Protein content of human cortical organoids, infected and uninfected with SARS-CoV-2 combined (1 to 225 of 3386)

Cortical organoids are three-dimensional cultures grown from human pluripotent stem cells that self-organize into tissue resembling the developing cerebral cortex, with neural progenitors and neurons. Single organoids were either exposed to SARS-CoV-2 or left uninfected, and each was analysed on its own. This page pools both conditions to describe what the organoids contain overall.

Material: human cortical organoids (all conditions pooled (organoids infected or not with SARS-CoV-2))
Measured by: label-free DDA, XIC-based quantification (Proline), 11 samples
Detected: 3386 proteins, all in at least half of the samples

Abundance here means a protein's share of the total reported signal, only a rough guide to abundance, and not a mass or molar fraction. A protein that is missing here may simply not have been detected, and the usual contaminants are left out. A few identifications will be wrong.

{"rank": 1, "symbol": "GAPDH", "description": "Glyceraldehyde-3-phosphate dehydrogenase", "abundance (%)": 2.1}
{"rank": 2, "symbol": "H4C1", "description": "Histone H4", "abundance (%)": 1.7}
{"rank": 3, "symbol": "VIM", "description": "Vimentin", "abundance (%)": 1.6}
{"rank": 4, "symbol": "PKM", "description": "Pyruvate kinase PKM", "abundance (%)": 1.4}
{"rank": 5, "symbol": "ENO1", "description": "Alpha-enolase", "abundance (%)": 1.2}
{"rank": 6, "symbol": "TUBB", "description": "Tubulin beta chain", "abundance (%)": 0.84}
{"rank": 7, "symbol": "HSPA8", "description": "Heat shock cognate 71 kDa protein", "abundance (%)": 0.82}
{"rank": 8, "symbol": "CKB", "description": "Creatine kinase B-type", "abundance (%)": 0.81}
{"rank": 9, "symbol": "EEF1A1", "description": "Elongation factor 1-alpha 1", "abundance (%)": 0.8}
{"rank": 10, "symbol": "PGK1", "description": "Phosphoglycerate kinase 1", "abundance (%)": 0.78}
{"rank": 11, "symbol": "LDHB", "description": "L-lactate dehydrogenase B chain", "abundance (%)": 0.78}
{"rank": 12, "symbol": "DPYSL2", "description": "Dihydropyrimidinase-related protein 2", "abundance (%)": 0.77}
{"rank": 13, "symbol": "HSP90AA1", "description": "Heat shock protein HSP 90-alpha", "abundance (%)": 0.74}
{"rank": 14, "symbol": "HSPD1", "description": "60 kDa heat shock protein, mitochondrial", "abundance (%)": 0.73}
{"rank": 15, "symbol": "HNRNPK", "description": "Heterogeneous nuclear ribonucleoprotein K", "abundance (%)": 0.67}
{"rank": 16, "symbol": "ATP5F1B", "description": "ATP synthase F(1) complex subunit beta, mitochondrial", "abundance (%)": 0.66}
{"rank": 17, "symbol": "UBA1", "description": "Ubiquitin-like modifier-activating enzyme 1", "abundance (%)": 0.66}
{"rank": 18, "symbol": "EEF2", "description": "Elongation factor 2", "abundance (%)": 0.64}
{"rank": 19, "symbol": "ATP5F1A", "description": "ATP synthase F(1) complex subunit alpha, mitochondrial", "abundance (%)": 0.61}
{"rank": 20, "symbol": "YWHAE", "description": "14-3-3 protein epsilon", "abundance (%)": 0.61}
{"rank": 21, "symbol": "DYNC1H1", "description": "Cytoplasmic dynein 1 heavy chain 1", "abundance (%)": 0.61}
{"rank": 22, "symbol": "DPYSL3", "description": "Dihydropyrimidinase-related protein 3", "abundance (%)": 0.6}
{"rank": 23, "symbol": "HNRNPA2B1", "description": "Heterogeneous nuclear ribonucleoproteins A2/B1", "abundance (%)": 0.56}
{"rank": 24, "symbol": "TUBA1A", "description": "Tubulin alpha-1A chain", "abundance (%)": 0.54}
{"rank": 25, "symbol": "CRABP1", "description": "Cellular retinoic acid-binding protein 1", "abundance (%)": 0.54}
{"rank": 26, "symbol": "HSP90AB1", "description": "Heat shock protein HSP 90-beta", "abundance (%)": 0.53}
{"rank": 27, "symbol": "FSCN1", "description": "Fascin", "abundance (%)": 0.53}
{"rank": 28, "symbol": "GPI", "description": "Glucose-6-phosphate isomerase", "abundance (%)": 0.52}
{"rank": 29, "symbol": "RPS27A", "description": "Ubiquitin-ribosomal protein eS31 fusion protein", "abundance (%)": 0.52}
{"rank": 30, "symbol": "HNRNPM", "description": "Heterogeneous nuclear ribonucleoprotein M", "abundance (%)": 0.52}
{"rank": 31, "symbol": "HSP90B1", "description": "Endoplasmin", "abundance (%)": 0.52}
{"rank": 32, "symbol": "HSPA5", "description": "Endoplasmic reticulum chaperone BiP", "abundance (%)": 0.5}
{"rank": 33, "symbol": "TPI1", "description": "Triosephosphate isomerase", "abundance (%)": 0.48}
{"rank": 34, "symbol": "CRMP1", "description": "Dihydropyrimidinase-related protein 1", "abundance (%)": 0.45}
{"rank": 35, "symbol": "LDHA", "description": "L-lactate dehydrogenase A chain", "abundance (%)": 0.44}
{"rank": 36, "symbol": "XRCC5", "description": "X-ray repair cross-complementing protein 5", "abundance (%)": 0.41}
{"rank": 37, "symbol": "YWHAZ", "description": "14-3-3 protein zeta/delta", "abundance (%)": 0.4}
{"rank": 38, "symbol": "DPYSL5", "description": "Dihydropyrimidinase-related protein 5", "abundance (%)": 0.4}
{"rank": 39, "symbol": "CLTC", "description": "Clathrin heavy chain 1", "abundance (%)": 0.4}
{"rank": 40, "symbol": "LMNB1", "description": "Lamin-B1", "abundance (%)": 0.39}
{"rank": 41, "symbol": "CCT8", "description": "T-complex protein 1 subunit theta", "abundance (%)": 0.37}
{"rank": 42, "symbol": "PRKDC", "description": "DNA-dependent protein kinase catalytic subunit", "abundance (%)": 0.36}
{"rank": 43, "symbol": "PDIA3", "description": "Protein disulfide-isomerase A3", "abundance (%)": 0.36}
{"rank": 44, "symbol": "HNRNPU", "description": "Heterogeneous nuclear ribonucleoprotein U", "abundance (%)": 0.34}
{"rank": 45, "symbol": "MAP1B", "description": "Microtubule-associated protein 1B", "abundance (%)": 0.34}
{"rank": 46, "symbol": "ANXA6", "description": "Annexin A6", "abundance (%)": 0.34}
{"rank": 47, "symbol": "VCP", "description": "Transitional endoplasmic reticulum ATPase", "abundance (%)": 0.34}
{"rank": 48, "symbol": "GDI1", "description": "Rab GDP dissociation inhibitor alpha", "abundance (%)": 0.34}
{"rank": 49, "symbol": "HNRNPC", "description": "Heterogeneous nuclear ribonucleoproteins C1/C2", "abundance (%)": 0.33}
{"rank": 50, "symbol": "CCT3", "description": "T-complex protein 1 subunit gamma", "abundance (%)": 0.33}
{"rank": 51, "symbol": "SFPQ", "description": "Splicing factor, proline- and glutamine-rich", "abundance (%)": 0.32}
{"rank": 52, "symbol": "TUBB3", "description": "Tubulin beta-3 chain", "abundance (%)": 0.32}
{"rank": 53, "symbol": "RAN", "description": "GTP-binding nuclear protein Ran", "abundance (%)": 0.31}
{"rank": 54, "symbol": "GANAB", "description": "Neutral alpha-glucosidase AB", "abundance (%)": 0.31}
{"rank": 55, "symbol": "CCT2", "description": "T-complex protein 1 subunit beta", "abundance (%)": 0.3}
{"rank": 56, "symbol": "MDH2", "description": "Malate dehydrogenase, mitochondrial", "abundance (%)": 0.3}
{"rank": 57, "symbol": "TKT", "description": "Transketolase", "abundance (%)": 0.3}
{"rank": 58, "symbol": "H1-5", "description": "Histone H1.5", "abundance (%)": 0.3}
{"rank": 59, "symbol": "IDH1", "description": "Isocitrate dehydrogenase [NADP] cytoplasmic", "abundance (%)": 0.3}
{"rank": 60, "symbol": "PHGDH", "description": "D-3-phosphoglycerate dehydrogenase", "abundance (%)": 0.29}
{"rank": 61, "symbol": "HNRNPL", "description": "Heterogeneous nuclear ribonucleoprotein L", "abundance (%)": 0.29}
{"rank": 62, "symbol": "GSTP1", "description": "Glutathione S-transferase P", "abundance (%)": 0.29}
{"rank": 63, "symbol": "CCT7", "description": "T-complex protein 1 subunit eta", "abundance (%)": 0.29}
{"rank": 64, "symbol": "CANX", "description": "Calnexin", "abundance (%)": 0.28}
{"rank": 65, "symbol": "TUBB2B", "description": "Tubulin beta-2B chain", "abundance (%)": 0.28}
{"rank": 66, "symbol": "TCP1", "description": "T-complex protein 1 subunit alpha", "abundance (%)": 0.27}
{"rank": 67, "symbol": "PRDX2", "description": "Peroxiredoxin-2", "abundance (%)": 0.27}
{"rank": 68, "symbol": "CCT5", "description": "T-complex protein 1 subunit epsilon", "abundance (%)": 0.27}
{"rank": 69, "symbol": "ENO2", "description": "Gamma-enolase", "abundance (%)": 0.26}
{"rank": 70, "symbol": "DCX", "description": "Neuronal migration protein doublecortin", "abundance (%)": 0.25}
{"rank": 71, "symbol": "PPIA", "description": "Peptidyl-prolyl cis-trans isomerase A", "abundance (%)": 0.25}
{"rank": 72, "symbol": "FASN", "description": "Fatty acid synthase", "abundance (%)": 0.25}
{"rank": 73, "symbol": "RPS3", "description": "Small ribosomal subunit protein uS3", "abundance (%)": 0.25}
{"rank": 74, "symbol": "XRCC6", "description": "X-ray repair cross-complementing protein 6", "abundance (%)": 0.24}
{"rank": 75, "symbol": "NONO", "description": "Non-POU domain-containing octamer-binding protein", "abundance (%)": 0.24}
{"rank": 76, "symbol": "CCT4", "description": "T-complex protein 1 subunit delta", "abundance (%)": 0.24}
{"rank": 77, "symbol": "EEF1G", "description": "Elongation factor 1-gamma", "abundance (%)": 0.24}
{"rank": 78, "symbol": "DHX9", "description": "ATP-dependent RNA helicase A", "abundance (%)": 0.24}
{"rank": 79, "symbol": "NCL", "description": "Nucleolin", "abundance (%)": 0.23}
{"rank": 80, "symbol": "CFL1", "description": "Cofilin-1", "abundance (%)": 0.22}
{"rank": 81, "symbol": "PPP2R1A", "description": "Serine/threonine-protein phosphatase 2A 65 kDa regulatory subunit A alpha isoform", "abundance (%)": 0.22}
{"rank": 82, "symbol": "CAND1", "description": "Cullin-associated NEDD8-dissociated protein 1", "abundance (%)": 0.22}
{"rank": 83, "symbol": "UCHL1", "description": "Ubiquitin carboxyl-terminal hydrolase isozyme L1", "abundance (%)": 0.22}
{"rank": 84, "symbol": "CALR", "description": "Calreticulin", "abundance (%)": 0.22}
{"rank": 85, "symbol": "INA", "description": "Alpha-internexin", "abundance (%)": 0.21}
{"rank": 86, "symbol": "HSPA9", "description": "Stress-70 protein, mitochondrial", "abundance (%)": 0.21}
{"rank": 87, "symbol": "HNRNPD", "description": "Heterogeneous nuclear ribonucleoprotein D0", "abundance (%)": 0.21}
{"rank": 88, "symbol": "SLC25A3", "description": "Solute carrier family 25 member 3", "abundance (%)": 0.21}
{"rank": 89, "symbol": "ILF2", "description": "Interleukin enhancer-binding factor 2", "abundance (%)": 0.21}
{"rank": 90, "symbol": "P4HB", "description": "Protein disulfide-isomerase", "abundance (%)": 0.2}
{"rank": 91, "symbol": "NPM1", "description": "Nucleophosmin", "abundance (%)": 0.2}
{"rank": 92, "symbol": "PGD", "description": "6-phosphogluconate dehydrogenase, decarboxylating", "abundance (%)": 0.2}
{"rank": 93, "symbol": "HNRNPA3", "description": "Heterogeneous nuclear ribonucleoprotein A3", "abundance (%)": 0.19}
{"rank": 94, "symbol": "CCT6A", "description": "T-complex protein 1 subunit zeta", "abundance (%)": 0.19}
{"rank": 95, "symbol": "IDH2", "description": "Isocitrate dehydrogenase [NADP], mitochondrial", "abundance (%)": 0.19}
{"rank": 96, "symbol": "VDAC2", "description": "Non-selective voltage-gated ion channel VDAC2", "abundance (%)": 0.18}
{"rank": 97, "symbol": "NPEPPS", "description": "Puromycin-sensitive aminopeptidase", "abundance (%)": 0.18}
{"rank": 98, "symbol": "KPNB1", "description": "Importin subunit beta-1", "abundance (%)": 0.18}
{"rank": 99, "symbol": "STIP1", "description": "Stress-induced-phosphoprotein 1", "abundance (%)": 0.18}
{"rank": 100, "symbol": "DDX17", "description": "Probable ATP-dependent RNA helicase DDX17", "abundance (%)": 0.18}
{"rank": 101, "symbol": "ILF3", "description": "Interleukin enhancer-binding factor 3", "abundance (%)": 0.18}
{"rank": 102, "symbol": "RPN1", "description": "Dolichyl-diphosphooligosaccharide--protein glycosyltransferase subunit 1", "abundance (%)": 0.17}
{"rank": 103, "symbol": "GDI2", "description": "Rab GDP dissociation inhibitor beta", "abundance (%)": 0.17}
{"rank": 104, "symbol": "SPTAN1", "description": "Spectrin alpha chain, non-erythrocytic 1", "abundance (%)": 0.17}
{"rank": 105, "symbol": "RPL4", "description": "Large ribosomal subunit protein uL4", "abundance (%)": 0.17}
{"rank": 106, "symbol": "SERPINH1", "description": "Serpin H1", "abundance (%)": 0.16}
{"rank": 107, "symbol": "PSAT1", "description": "Phosphoserine aminotransferase", "abundance (%)": 0.16}
{"rank": 108, "symbol": "YWHAQ", "description": "14-3-3 protein theta", "abundance (%)": 0.16}
{"rank": 109, "symbol": "GOT2", "description": "Aspartate aminotransferase, mitochondrial", "abundance (%)": 0.16}
{"rank": 110, "symbol": "MACROH2A1", "description": "Core histone macro-H2A.1", "abundance (%)": 0.16}
{"rank": 111, "symbol": "LMNB2", "description": "Lamin-B2", "abundance (%)": 0.16}
{"rank": 112, "symbol": "MDH1", "description": "Malate dehydrogenase, cytoplasmic", "abundance (%)": 0.16}
{"rank": 113, "symbol": "MATR3", "description": "Matrin-3", "abundance (%)": 0.16}
{"rank": 114, "symbol": "VDAC1", "description": "Non-selective voltage-gated ion channel VDAC1", "abundance (%)": 0.15}
{"rank": 115, "symbol": "RPS4X", "description": "Small ribosomal subunit protein eS4, X isoform", "abundance (%)": 0.15}
{"rank": 116, "symbol": "HK1", "description": "Hexokinase-1", "abundance (%)": 0.15}
{"rank": 117, "symbol": "PDIA4", "description": "Protein disulfide-isomerase A4", "abundance (%)": 0.15}
{"rank": 118, "symbol": "RPSA", "description": "Small ribosomal subunit protein uS2", "abundance (%)": 0.15}
{"rank": 119, "symbol": "DPYSL4", "description": "Dihydropyrimidinase-related protein 4", "abundance (%)": 0.15}
{"rank": 120, "symbol": "RPS2", "description": "Small ribosomal subunit protein uS5", "abundance (%)": 0.15}
{"rank": 121, "symbol": "CSE1L", "description": "Exportin-2", "abundance (%)": 0.15}
{"rank": 122, "symbol": "ACO2", "description": "Aconitate hydratase, mitochondrial", "abundance (%)": 0.15}
{"rank": 123, "symbol": "HSPA4", "description": "Heat shock 70 kDa protein 4", "abundance (%)": 0.15}
{"rank": 124, "symbol": "IGF2BP1", "description": "Insulin-like growth factor 2 mRNA-binding protein 1", "abundance (%)": 0.15}
{"rank": 125, "symbol": "PRDX6", "description": "Peroxiredoxin-6", "abundance (%)": 0.15}
{"rank": 126, "symbol": "HNRNPR", "description": "Heterogeneous nuclear ribonucleoprotein R", "abundance (%)": 0.15}
{"rank": 127, "symbol": "TRIM28", "description": "Transcription intermediary factor 1-beta", "abundance (%)": 0.14}
{"rank": 128, "symbol": "PHB2", "description": "Prohibitin-2", "abundance (%)": 0.14}
{"rank": 129, "symbol": "PARP1", "description": "Poly [ADP-ribose] polymerase 1", "abundance (%)": 0.14}
{"rank": 130, "symbol": "EIF4A3", "description": "Eukaryotic initiation factor 4A-III", "abundance (%)": 0.14}
{"rank": 131, "symbol": "AHCY", "description": "Adenosylhomocysteinase", "abundance (%)": 0.14}
{"rank": 132, "symbol": "VPS35", "description": "Vacuolar protein sorting-associated protein 35", "abundance (%)": 0.14}
{"rank": 133, "symbol": "PSMD2", "description": "26S proteasome non-ATPase regulatory subunit 2", "abundance (%)": 0.14}
{"rank": 134, "symbol": "HSPA1B", "description": "Heat shock 70 kDa protein 1B", "abundance (%)": 0.14}
{"rank": 135, "symbol": "XPO1", "description": "Exportin-1", "abundance (%)": 0.14}
{"rank": 136, "symbol": "PSMD3", "description": "26S proteasome non-ATPase regulatory subunit 3", "abundance (%)": 0.14}
{"rank": 137, "symbol": "HP1BP3", "description": "Heterochromatin protein 1-binding protein 3", "abundance (%)": 0.14}
{"rank": 138, "symbol": "ACAT2", "description": "Acetyl-CoA acetyltransferase, cytosolic", "abundance (%)": 0.13}
{"rank": 139, "symbol": "RACK1", "description": "Small ribosomal subunit protein RACK1", "abundance (%)": 0.13}
{"rank": 140, "symbol": "HADHA", "description": "Trifunctional enzyme subunit alpha, mitochondrial", "abundance (%)": 0.13}
{"rank": 141, "symbol": "DHX15", "description": "ATP-dependent RNA helicase DHX15", "abundance (%)": 0.13}
{"rank": 142, "symbol": "FKBP4", "description": "Peptidyl-prolyl cis-trans isomerase FKBP4", "abundance (%)": 0.13}
{"rank": 143, "symbol": "PAICS", "description": "Bifunctional phosphoribosylaminoimidazole carboxylase/phosphoribosylaminoimidazole succinocarboxamide synthetase", "abundance (%)": 0.13}
{"rank": 144, "symbol": "SSB", "description": "Lupus La protein", "abundance (%)": 0.13}
{"rank": 145, "symbol": "PFKM", "description": "ATP-dependent 6-phosphofructokinase, muscle type", "abundance (%)": 0.13}
{"rank": 146, "symbol": "SHMT2", "description": "Serine hydroxymethyltransferase, mitochondrial", "abundance (%)": 0.13}
{"rank": 147, "symbol": "MYH10", "description": "Myosin-10", "abundance (%)": 0.13}
{"rank": 148, "symbol": "RPN2", "description": "Dolichyl-diphosphooligosaccharide--protein glycosyltransferase subunit 2", "abundance (%)": 0.13}
{"rank": 149, "symbol": "MSH6", "description": "DNA mismatch repair protein Msh6", "abundance (%)": 0.13}
{"rank": 150, "symbol": "RPLP0", "description": "Large ribosomal subunit protein uL10", "abundance (%)": 0.13}
{"rank": 151, "symbol": "HMGCS1", "description": "Hydroxymethylglutaryl-CoA synthase, cytoplasmic", "abundance (%)": 0.13}
{"rank": 152, "symbol": "TUFM", "description": "Elongation factor Tu, mitochondrial", "abundance (%)": 0.12}
{"rank": 153, "symbol": "SPTBN1", "description": "Spectrin beta chain, non-erythrocytic 1", "abundance (%)": 0.12}
{"rank": 154, "symbol": "GLUD1", "description": "Glutamate dehydrogenase 1, mitochondrial", "abundance (%)": 0.12}
{"rank": 155, "symbol": "RTCB", "description": "RNA-splicing ligase RtcB homolog", "abundance (%)": 0.12}
{"rank": 156, "symbol": "AKR1B1", "description": "Aldo-keto reductase family 1 member B1", "abundance (%)": 0.12}
{"rank": 157, "symbol": "IPO5", "description": "Importin-5", "abundance (%)": 0.12}
{"rank": 158, "symbol": "CKAP4", "description": "Cytoskeleton-associated protein 4", "abundance (%)": 0.12}
{"rank": 159, "symbol": "DDX39B", "description": "Spliceosome RNA helicase DDX39B", "abundance (%)": 0.12}
{"rank": 160, "symbol": "MSN", "description": "Moesin", "abundance (%)": 0.11}
{"rank": 161, "symbol": "ATP6V1A", "description": "V-type proton ATPase catalytic subunit A", "abundance (%)": 0.11}
{"rank": 162, "symbol": "PYGB", "description": "Glycogen phosphorylase, brain form", "abundance (%)": 0.11}
{"rank": 163, "symbol": "DARS1", "description": "Aspartate--tRNA ligase, cytoplasmic", "abundance (%)": 0.11}
{"rank": 164, "symbol": "PSMD13", "description": "26S proteasome non-ATPase regulatory subunit 13", "abundance (%)": 0.11}
{"rank": 165, "symbol": "RPL3", "description": "Large ribosomal subunit protein uL3", "abundance (%)": 0.11}
{"rank": 166, "symbol": "AARS1", "description": "Alanine--tRNA ligase, cytoplasmic", "abundance (%)": 0.11}
{"rank": 167, "symbol": "PAFAH1B3", "description": "Platelet-activating factor acetylhydrolase IB subunit alpha1", "abundance (%)": 0.11}
{"rank": 168, "symbol": "PDIA6", "description": "Protein disulfide-isomerase A6", "abundance (%)": 0.11}
{"rank": 169, "symbol": "PSMD12", "description": "26S proteasome non-ATPase regulatory subunit 12", "abundance (%)": 0.11}
{"rank": 170, "symbol": "GARS1", "description": "Glycine--tRNA ligase", "abundance (%)": 0.11}
{"rank": 171, "symbol": "ADH5", "description": "Alcohol dehydrogenase class-3", "abundance (%)": 0.11}
{"rank": 172, "symbol": "CAP1", "description": "Adenylyl cyclase-associated protein 1", "abundance (%)": 0.11}
{"rank": 173, "symbol": "CS", "description": "Citrate synthase, mitochondrial", "abundance (%)": 0.11}
{"rank": 174, "symbol": "BASP1", "description": "Brain acid soluble protein 1", "abundance (%)": 0.11}
{"rank": 175, "symbol": "HSD17B4", "description": "Peroxisomal multifunctional enzyme type 2", "abundance (%)": 0.11}
{"rank": 176, "symbol": "ALDOA", "description": "Fructose-bisphosphate aldolase A", "abundance (%)": 0.11}
{"rank": 177, "symbol": "EIF4A1", "description": "Eukaryotic initiation factor 4A-I", "abundance (%)": 0.11}
{"rank": 178, "symbol": "ATP5F1C", "description": "ATP synthase F(1) complex subunit gamma, mitochondrial", "abundance (%)": 0.11}
{"rank": 179, "symbol": "FLNA", "description": "Filamin-A", "abundance (%)": 0.1}
{"rank": 180, "symbol": "PRPF8", "description": "Pre-mRNA-processing-splicing factor 8", "abundance (%)": 0.1}
{"rank": 181, "symbol": "PPIB", "description": "Peptidyl-prolyl cis-trans isomerase B", "abundance (%)": 0.1}
{"rank": 182, "symbol": "MACROH2A2", "description": "Core histone macro-H2A.2", "abundance (%)": 0.1}
{"rank": 183, "symbol": "PARK7", "description": "Parkinson disease protein 7", "abundance (%)": 0.1}
{"rank": 184, "symbol": "PHB1", "description": "Prohibitin 1", "abundance (%)": 0.1}
{"rank": 185, "symbol": "SYNCRIP", "description": "Heterogeneous nuclear ribonucleoprotein Q", "abundance (%)": 0.099}
{"rank": 186, "symbol": "VAT1", "description": "Synaptic vesicle membrane protein VAT-1 homolog", "abundance (%)": 0.098}
{"rank": 187, "symbol": "NARS1", "description": "Asparagine--tRNA ligase, cytoplasmic", "abundance (%)": 0.098}
{"rank": 188, "symbol": "SARS1", "description": "Serine--tRNA ligase, cytoplasmic", "abundance (%)": 0.098}
{"rank": 189, "symbol": "PSMD1", "description": "26S proteasome non-ATPase regulatory subunit 1", "abundance (%)": 0.098}
{"rank": 190, "symbol": "YARS1", "description": "Tyrosine--tRNA ligase, cytoplasmic", "abundance (%)": 0.097}
{"rank": 191, "symbol": "RPS3A", "description": "Small ribosomal subunit protein eS1", "abundance (%)": 0.097}
{"rank": 192, "symbol": "PSIP1", "description": "PC4 and SFRS1-interacting protein", "abundance (%)": 0.097}
{"rank": 193, "symbol": "MAP2", "description": "Microtubule-associated protein 2", "abundance (%)": 0.097}
{"rank": 194, "symbol": "MARCKS", "description": "Myristoylated alanine-rich C-kinase substrate", "abundance (%)": 0.096}
{"rank": 195, "symbol": "ATP2A2", "description": "Sarcoplasmic/endoplasmic reticulum calcium ATPase 2", "abundance (%)": 0.096}
{"rank": 196, "symbol": "PA2G4", "description": "Proliferation-associated protein 2G4", "abundance (%)": 0.096}
{"rank": 197, "symbol": "NSF", "description": "Vesicle-fusing ATPase", "abundance (%)": 0.095}
{"rank": 198, "symbol": "APEX1", "description": "DNA repair nuclease/redox regulator APEX1", "abundance (%)": 0.095}
{"rank": 199, "symbol": "DDX1", "description": "ATP-dependent RNA helicase DDX1", "abundance (%)": 0.095}
{"rank": 200, "symbol": "HNRNPA1", "description": "Heterogeneous nuclear ribonucleoprotein A1", "abundance (%)": 0.094}
{"rank": 201, "symbol": "FUBP1", "description": "Far upstream element-binding protein 1", "abundance (%)": 0.093}
{"rank": 202, "symbol": "RPL7A", "description": "Large ribosomal subunit protein eL8", "abundance (%)": 0.093}
{"rank": 203, "symbol": "PSMD11", "description": "26S proteasome non-ATPase regulatory subunit 11", "abundance (%)": 0.093}
{"rank": 204, "symbol": "RUVBL2", "description": "RuvB-like 2", "abundance (%)": 0.092}
{"rank": 205, "symbol": "HNRNPH3", "description": "Heterogeneous nuclear ribonucleoprotein H3", "abundance (%)": 0.091}
{"rank": 206, "symbol": "CNDP2", "description": "Cytosolic non-specific dipeptidase", "abundance (%)": 0.091}
{"rank": 207, "symbol": "ALDH2", "description": "Aldehyde dehydrogenase, mitochondrial", "abundance (%)": 0.091}
{"rank": 208, "symbol": "PGAM1", "description": "Phosphoglycerate mutase 1", "abundance (%)": 0.091}
{"rank": 209, "symbol": "RCN1", "description": "Reticulocalbin-1", "abundance (%)": 0.091}
{"rank": 210, "symbol": "ATIC", "description": "Bifunctional purine biosynthesis protein ATIC", "abundance (%)": 0.091}
{"rank": 211, "symbol": "DDOST", "description": "Dolichyl-diphosphooligosaccharide--protein glycosyltransferase 48 kDa subunit", "abundance (%)": 0.089}
{"rank": 212, "symbol": "PRKCSH", "description": "Glucosidase 2 subunit beta", "abundance (%)": 0.089}
{"rank": 213, "symbol": "YWHAG", "description": "14-3-3 protein gamma", "abundance (%)": 0.089}
{"rank": 214, "symbol": "ANXA2", "description": "Annexin A2", "abundance (%)": 0.089}
{"rank": 215, "symbol": "H1-10", "description": "Histone H1.10", "abundance (%)": 0.088}
{"rank": 216, "symbol": "EZR", "description": "Ezrin", "abundance (%)": 0.088}
{"rank": 217, "symbol": "PFKP", "description": "ATP-dependent 6-phosphofructokinase, platelet type", "abundance (%)": 0.088}
{"rank": 218, "symbol": "IMMT", "description": "MICOS complex subunit MIC60", "abundance (%)": 0.088}
{"rank": 219, "symbol": "HSPB1", "description": "Heat shock protein beta-1", "abundance (%)": 0.088}
{"rank": 220, "symbol": "STXBP1", "description": "Syntaxin-binding protein 1", "abundance (%)": 0.088}
{"rank": 221, "symbol": "ALDH7A1", "description": "Alpha-aminoadipic semialdehyde dehydrogenase", "abundance (%)": 0.087}
{"rank": 222, "symbol": "ISYNA1", "description": "Inositol-3-phosphate synthase 1", "abundance (%)": 0.087}
{"rank": 223, "symbol": "RUVBL1", "description": "RuvB-like 1", "abundance (%)": 0.087}
{"rank": 224, "symbol": "PSMC3", "description": "26S proteasome regulatory subunit 6A", "abundance (%)": 0.086}
{"rank": 225, "symbol": "GNAO1", "description": "Guanine nucleotide-binding protein G(o) subunit alpha", "abundance (%)": 0.086}

Glycolytic enzymes, chaperones, histone H4 and cytoskeletal proteins lead the list, as expected for a whole-tissue extract. Markers of immature, growing neurons stand out: several collapsin response mediator proteins (DPYSL2, DPYSL3, DPYSL5, CRMP1), MAP1B, fascin and CRABP1, alongside high vimentin typical of neural progenitors. Values are each protein's share of total measured protein intensity, not absolute amounts. Because infected organoids are included, the profile mixes both conditions.